Gallus gallus CYB5B, Cytochrome b5 heme-binding domain-containing protein

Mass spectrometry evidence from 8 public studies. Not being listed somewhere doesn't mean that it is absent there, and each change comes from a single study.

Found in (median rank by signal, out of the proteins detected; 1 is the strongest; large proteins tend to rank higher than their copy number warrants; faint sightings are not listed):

midbrain | rank 200 of 5800 (1 study)
chondrogenic micromass culture | rank 630 of 5900 (1 study)
DT40 cells | rank 850 of 5100 (2 studies, 550 to 1200)
liver | rank 1100 of 5300 (1 study)
brain | rank 1200 of 6300 (1 study)
embryonic fibroblasts | rank 770 of 2300 (1 study)

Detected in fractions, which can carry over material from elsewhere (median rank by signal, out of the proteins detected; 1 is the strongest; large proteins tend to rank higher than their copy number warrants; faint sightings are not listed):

DT40 cells, chromatin | rank 1000 of 5700 (1 study)

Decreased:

chondrogenic micromass cultures from chicken embryonic limb bud chondroprogenitor cells | day 6 vs day 1 of chondrogenic culture | 1.8x (n=3)

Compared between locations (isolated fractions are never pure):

Gallus gallus embryo cells | migrasomes (collagen) vs cell body | 1.9x higher (n=3)
Gallus gallus embryo cells | migrasomes (trypsin) vs cell body | 1.7x higher (n=2)